## RIOK2 (RIO kinase 2), Bos taurus

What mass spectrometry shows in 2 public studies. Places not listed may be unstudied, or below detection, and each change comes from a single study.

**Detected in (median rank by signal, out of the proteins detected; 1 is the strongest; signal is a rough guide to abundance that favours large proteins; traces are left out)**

- myoblasts: rank 3300 of 4800 (1 study)

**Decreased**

- primary bovine myoblast lines derived from skeletal muscle and expanded in culture | conventional differentiation medium vs undifferentiated myoblasts in myoblast medium | 1.5x (n=2)

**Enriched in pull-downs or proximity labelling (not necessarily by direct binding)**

- immunoprecipitates from bovine testis | anti-alpha4s pull-down vs OX8 control antibody pull-down | 8.8x (n=4)